FREM2, Uncharacterized protein, Bos taurus

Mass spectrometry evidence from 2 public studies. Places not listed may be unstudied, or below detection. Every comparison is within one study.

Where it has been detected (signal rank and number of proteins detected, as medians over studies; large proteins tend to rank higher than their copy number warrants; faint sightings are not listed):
* anterior pituitary: no. 47 of 3800 (1 study)
* arcuate nucleus: no. 2300 of 4300 (1 study)

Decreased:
* anterior pituitary gland of 21-week-old Angus heifer calves | high plane of nutrition vs moderate plane of nutrition | 1.7x (n=12)